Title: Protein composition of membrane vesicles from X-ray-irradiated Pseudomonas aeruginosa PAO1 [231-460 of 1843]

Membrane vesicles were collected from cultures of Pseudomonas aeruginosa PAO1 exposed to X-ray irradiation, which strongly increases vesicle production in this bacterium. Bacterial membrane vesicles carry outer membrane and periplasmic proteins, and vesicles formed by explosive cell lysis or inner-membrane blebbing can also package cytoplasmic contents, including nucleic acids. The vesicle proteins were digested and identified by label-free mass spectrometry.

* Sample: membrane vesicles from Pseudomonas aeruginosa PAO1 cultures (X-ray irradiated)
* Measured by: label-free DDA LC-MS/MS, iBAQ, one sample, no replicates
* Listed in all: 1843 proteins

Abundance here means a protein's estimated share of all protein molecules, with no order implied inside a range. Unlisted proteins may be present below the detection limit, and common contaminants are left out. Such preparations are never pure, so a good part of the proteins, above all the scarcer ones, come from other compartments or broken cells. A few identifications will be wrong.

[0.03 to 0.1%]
Biotin carboxyl carrier protein of acetyl-CoA carboxylase (accB); Aconitate hydratase B (acnB); Adenosylhomocysteinase (ahcY); Probable M18 family aminopeptidase 2 (apeB); Adenine phosphoribosyltransferase (apt); Argininosuccinate synthase (argG); Outer membrane protein assembly factor BamB (bamB); Cytochrome c oxidase, cbb3-type, CcoN subunit (ccoN1); Cbb3-type cytochrome c oxidase subunit (ccoP1); Cbb3-type cytochrome c oxidase subunit (ccoP2); ATP-binding protease component ClpA (clpA).
D-ala-D-ala-carboxypeptidase (dacC); 2,3,4,5-tetrahydropyridine-2,6-dicarboxylate N-succinyltransferase (dapD); 5-aminovalerate aminotransferase DavT (davT); DNA polymerase III subunit gamma/tau (dnaX); Probable GTP-binding protein EngB (engB); Iron-sulfur cluster insertion protein ErpA (erpA); 3-hydroxydecanoyl-[acyl-carrier-protein] dehydratase (fabA); 3-oxoacyl-[acyl-carrier-protein] synthase 2 (fabF1); Long-chain-fatty-acid--CoA ligase (fadD1); Ferredoxin--NADP reductase (fpr); Cell division protein FtsA (ftsA).
UTP--glucose-1-phosphate uridylyltransferase (galU); Glycine cleavage system H protein 2 (gcvH2); Citrate synthase (gltA); Transcription elongation factor GreA (greA); Co-chaperonin GroES (groES); Protein GrpE (grpE); DNA gyrase subunit B (gyrB); Putative imidazole glycerol phosphate synthase subunit hisF2 (hisF2); ATP-dependent protease subunit HslV (hslV); DNA-binding protein HU-alpha (hupA); Isocitrate dehydrogenase (icd).
Isocitrate dehydrogenase (idh); Branched-chain-amino-acid aminotransferase (ilvE); HTH-type transcriptional regulator IscR (iscR); Cysteine desulfurase IscS (iscS); Iron-sulfur cluster assembly scaffold protein IscU (iscU); Catalase A (katA); Elongation factor 4 (lepA); Leucine-responsive regulatory protein (lrp); Multidrug resistance protein MexA (mexA); Efflux pump membrane transporter (mexF); Site-determining protein (minD).
Protein NirF (nirF); Denitrification regulatory protein NirQ (nirQ); Nitrite reductase (nirS); Nitric oxide reductase subunit C (norC); NADH-quinone oxidoreductase subunit C/D (nuoC); NADH-quinone oxidoreductase subunit E (nuoE); Transcription termination/antitermination protein NusA (nusA); Porin D (oprD); Outer membrane protein OprM (oprM); Multidrug efflux outer membrane protein OprN (oprN); Curli production assembly/transport component CsgG (PA0045).
Peptidase M48 domain-containing protein (PA0277); DUF4399 domain-containing protein (PA0315); D-2-hydroxyglutarate dehydrogenase (PA0317); Phage protein (PA0615); Probable bacteriophage protein (PA0619); Uncharacterized protein (PA0630); Phage tail protein (PA0633); Phage tail assembly chaperone (PA0634); Uncharacterized protein (PA0646); DUF2058 domain-containing protein (PA0937); Glycine cleavage system transcriptional repressor (PA1009).
Outer membrane protein assembly factor BamC (PA1011); Probable hydrolase (PA1202); Carboxypeptidase regulatory-like domain-containing protein (PA1324); Probable transcriptional regulator (PA1520); FixH family protein (PA1550); DUF469 domain-containing protein (PA1842); MvaT DNA-binding domain-containing protein (PA2667); Electron transfer flavoprotein-ubiquinone oxidoreductase (PA2953); Probable phosphodiesterase (PA2990); DUF469 domain-containing protein (PA3046); Probable D-alanyl-D-alanine carboxypeptidase (PA3047).
Probable transcriptional regulator (PA3225); Uncharacterized protein (PA3282); GS catalytic domain-containing protein (PA3356); Probable ATP-dependent RNA helicase (PA3466); Probable amino acid permease (PA3641); Ancillary SecYEG translocon subunit (PA3801); PIN domain-containing protein (PA3919); Lipoprotein (PA4058); Probable thioredoxin (PA4061); UspA domain-containing protein (PA4352); Endopeptidase La (PA4576).
Probable ATP-binding component of ABC transporter (PA4595); Aminopeptidase (PA4642); Malic enzyme (PA5046); Glycine zipper domain-containing protein (PA5183); S1 motif domain-containing protein (PA5201); CYTH domain-containing protein (PA5209); Probable aldehyde dehydrogenase (PA5312); RidA family protein (PA5339); Probable transcriptional regulator (PA5438); Peptidoglycan-associated lipoprotein (pal); Poly(A) polymerase I (pcnB).
Protein PilH (pilH); Peptidyl-prolyl cis-trans isomerase (ppiB); Polyphosphate kinase (ppk); Glutamate 5-kinase (proB); Transcriptional regulator PsrA (psrA); N5-carboxyaminoimidazole ribonucleotide mutase (purE); Amidophosphoribosyltransferase (purF); Aspartate carbamoyltransferase catalytic subunit (pyrB); CTP synthase (pyrG); Pyocin-S2 (pys2); Recombination-associated protein RdgC (rdgC).
Dual-specificity RNA methyltransferase RlmN (rlmN); Ribosomal large subunit pseudouridine synthase D (rluD); Ribonuclease P protein component (rnpA); Ribonuclease T (rnt); Ribosomal silencing factor RsfS (rsfS); Ribosomal RNA small subunit methyltransferase A (rsmA); Succinate dehydrogenase flavoprotein subunit (sdhA); Succinate dehydrogenase (C subunit) (sdhC); Protein translocase subunit SecA (secA); Protein translocase subunit SecF (secF); D-3-phosphoglycerate dehydrogenase (serA).
Nus factor SuhB (suhB); Queuine tRNA-ribosyltransferase (tgt); Transketolase (tktA); Tol-Pal system protein TolB (tolB); Tol-Pal system protein TolR (tolR); DNA topoisomerase 1 (topA); Thiol peroxidase (tpx); tRNA (guanine-N(7)-)-methyltransferase (trmB); tRNA pseudouridine synthase B (truB); Ubiquinone biosynthesis O-methyltransferase (ubiG); Uracil phosphoribosyltransferase (upp).
UvrABC system protein A (uvrA); UDP-N-acetyl-D-glucosamine 6-dehydrogenase (wbpA); UDP-2-acetamido-3-amino-2,3-dideoxy-D-glucuronate N-acetyltransferase (wbpD); Outer-membrane lipoprotein YfiB (yfiB); Cell division protein ZapE (zapE).

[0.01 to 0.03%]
Acetyl-coenzyme A carboxylase carboxyl transferase subunit beta (accD); AMP nucleosidase (amn); L-arginine-binding protein (aotJ); Bifunctional polymyxin resistance protein ArnA (arnA); Aspartate ammonia-lyase (aspA); Aspartate--tRNA(Asp/Asn) ligase (aspS); ATP synthase gamma chain (atpG); ATP synthase subunit delta (atpH); Outer membrane protein assembly factor BamD (bamD); Bacterioferritin comigratory protein (bcp); Carbamoyl phosphate synthase large chain (carB); ATP-dependent Clp protease proteolytic subunit 1 (clpP1); Dephospho-CoA kinase (coaE); Corrinoid adenosyltransferase (cobO); D-amino acid dehydrogenase 1 (dadA1); Peptide deformylase (def); RNA polymerase-binding transcription factor DksA (dksA); Beta sliding clamp (dnaN); Thiol:disulfide interchange protein DsbA (dsbA).
Enolase (eno); Electron transfer flavoprotein subunit beta (etfB); Beta-ketoacyl-ACP synthase I (fabB); Beta-ketoacyl-[acyl-carrier-protein] synthase FabY (fabY); Fatty acid oxidation complex subunit alpha (fadB); Fructose-1,6-bisphosphatase class 1 (fbp); 2Fe-2S ferredoxin (fdx); Serine hydroxymethyltransferase 3 (glyA3); Protein HflC (hflC); Protein HflK (hflK); Imidazoleglycerol-phosphate dehydratase (hisB); Insulin-cleaving metalloproteinase outer membrane protein (icmP); UDP-3-O-acyl-N-acetylglucosamine deacetylase (lpxC); Low specificity L-threonine aldolase (ltaE); Lysine--tRNA ligase (lysS); S-adenosylmethionine synthase (metK); tRNA-2-methylthio-N(6)-dimethylallyladenosine synthase (miaB); Molybdenum cofactor biosynthesis protein B (moaB2); Respiratory nitrate reductase alpha chain (narG).
Ribonucleoside-diphosphate reductase (nrdA); NADH-quinone oxidoreductase subunit F (nuoF); Putative copper transport outer membrane porin OprC (oprC); Probable transcriptional regulator (PA0167); Uncharacterized protein (PA0354); DUF4426 domain-containing protein (PA0388); Cystathionine beta-synthase (PA0399); Probable ClpA/B protease ATP binding subunit (PA0459); Probable uroporphyrin-III c-methyltransferase (PA0510); Phage tail tape measure protein (PA0625); Phage late control D family protein (PA0628); Low specificity L-threonine aldolase (PA0902); Probable cold-shock protein (PA0961); Probable transcriptional regulator (PA1015); Amino acid ABC transporter ATP binding protein (PA1339); Lipoprotein (PA1641); Probable ATP-binding component of ABC transporter (PA2812); Probable outer membrane protein (PA2900); DUF4398 domain-containing protein (PA2901).
DUF1329 domain-containing protein (PA3081); Probable HIT family protein (PA3295); Probable ATP-dependent helicase (PA3297); Probable peroxidase (PA3529); Lipoprotein NlpD/LppB homolog (PA3623); DUF4197 domain-containing protein (PA3675); ABC transporter substrate-binding protein (PA3836); Probable transcriptional regulator (PA4135); Z-ring associated protein G (PA4441); Aminotransferase (PA4722); Uncharacterized HTH-type transcriptional regulator PA4778 (PA4778); ABC-type transport auxiliary lipoprotein component domain-containing protein (PA4963); Probable carboxyl-terminal protease (PA5134); Glyoxalase (PA5245); Uncharacterized protein (PA5269); Acetyltransferase PA5475 (PA5475); DNA topoisomerase 4 subunit A (parC); Glucose-6-phosphate isomerase (pgi); Type IV pilus assembly ATPase PilB (pilB).
Type 4 fimbrial biogenesis protein PilZ (pilZ); Peptidylprolyl isomerase (ppiC2); Exopolyphosphatase (ppx); Alginate biosynthesis protein AlgA (pslB); Adenylosuccinate synthetase (purA); Riboflavin synthase alpha chain (ribC); 23S rRNA (guanosine-2'-O-)-methyltransferase RlmB (rlmB); Ribosomal RNA large subunit methyltransferase E (rlmE); Ribosomal large subunit pseudouridine synthase C (rluC); Glucose-1-phosphate thymidylyltransferase (rmlA); Ribonuclease 3 (rnc); Holliday junction branch migration complex subunit RuvA (ruvA); Protein translocase subunit SecD (secD); Protein translocase subunit SecY (secY); SsrA-binding protein (smpB); Threonine--tRNA ligase (thrS); Membrane protein insertase YidC (yidC).